== Os05g0405600 (Os05g0405600 protein), Oryza sativa [A0A0P0WM73] ==

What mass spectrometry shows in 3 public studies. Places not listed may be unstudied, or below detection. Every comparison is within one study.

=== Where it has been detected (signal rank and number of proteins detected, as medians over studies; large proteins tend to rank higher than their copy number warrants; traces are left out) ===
* leaf  rank 3700 of 7700 (2 studies, 2900 to 4500)
* seed  rank 4000 of 6000 (1 study)

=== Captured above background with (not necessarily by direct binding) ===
* pull-down from GPX1-overexpressing line vs wild type — pull-downs from native extracts of 2-week-old rice seedlings — 5.9-fold (n=3)

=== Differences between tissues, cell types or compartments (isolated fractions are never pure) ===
* seed vs leaf — Oryza sativa — 1.9-fold lower (n=3)